Zfp444 – Zinc finger protein 444, Rattus norvegicus

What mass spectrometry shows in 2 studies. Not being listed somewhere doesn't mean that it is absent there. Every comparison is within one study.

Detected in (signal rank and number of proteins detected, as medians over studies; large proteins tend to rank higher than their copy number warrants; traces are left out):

• INS-1E cells	rank 4700 of 10000 (1 study)

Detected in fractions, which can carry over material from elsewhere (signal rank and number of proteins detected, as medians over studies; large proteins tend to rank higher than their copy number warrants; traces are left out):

• INS-1E cells, nucleus	rank 1400 of 9300 (1 study)

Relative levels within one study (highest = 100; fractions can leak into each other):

• fractions of INS-1E cells: nucleus 100, whole 11, membranes 9, cytoplasm 6

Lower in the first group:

• 3 h after oleic acid vs before treatment — lung tissue of rats — 1.8x (n=3)

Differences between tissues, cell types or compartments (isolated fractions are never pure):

• cytoplasm vs total lysate — Rattus norvegicus INS-1E cells — 2.4x lower (n=3)
• nucleus vs total lysate — Rattus norvegicus INS-1E cells — 8.3x higher (n=3)